Gallus gallus AIDA Uncharacterized protein

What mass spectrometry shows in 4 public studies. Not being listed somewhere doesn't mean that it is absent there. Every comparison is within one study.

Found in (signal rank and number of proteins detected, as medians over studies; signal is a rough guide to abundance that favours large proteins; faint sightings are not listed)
  brain [no. 2200 of 6300 (1 study)]
  midbrain [no. 2900 of 5800 (1 study)]

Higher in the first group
  day 6 vs day 1 of chondrogenic culture — chondrogenic micromass cultures from chicken embryonic limb bud chondroprogenitor cells — 2.2x (n=3)

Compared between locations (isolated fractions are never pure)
  migrasomes (collagen) vs cell body — Gallus gallus embryo cells — 2.4x higher (n=3)